# BMP 36:3

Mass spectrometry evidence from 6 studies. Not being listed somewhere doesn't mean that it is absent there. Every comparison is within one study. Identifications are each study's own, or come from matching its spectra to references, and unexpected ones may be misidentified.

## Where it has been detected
• liver (Homo sapiens) | 1 study
• BT-549 cells (Homo sapiens) | 1 study
• U2OS cells (Homo sapiens) | 1 study
• entorhinal cortex (Mus musculus) | 1 study
• primary visual cortex (Mus musculus) | 1 study
• lung airways (Mus musculus) | 1 study
• heart (Mus musculus) | 1 study

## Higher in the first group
• CHCHD10 S55L mutant vs wild type, both on control diet [heart of 75-day-old mice]: 7.2× (n=8)

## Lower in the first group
• ACSL1 siRNA vs non-targeting siRNA, both with vehicle [human BT-549 breast cancer cells]: 1.8× (n=3)